# phb1 (Prohibitin-1), Schizosaccharomyces pombe

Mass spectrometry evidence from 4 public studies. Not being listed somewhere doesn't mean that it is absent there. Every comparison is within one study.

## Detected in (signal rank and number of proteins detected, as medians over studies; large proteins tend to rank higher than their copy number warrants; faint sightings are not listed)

* cultured cells — #940 of 2400 (3 studies, 680 to 1000)

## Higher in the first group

* Schizosaccharomyces pombe whole-cell lysates; phosphate-free medium for 8 h vs before starvation: 1.4×
* Schizosaccharomyces pombe whole-cell lysates; phosphate-free medium for 12 h vs before starvation: 1.5×
* Schizosaccharomyces pombe whole-cell lysates; phosphate-free medium for 24 h vs before starvation: 1.9×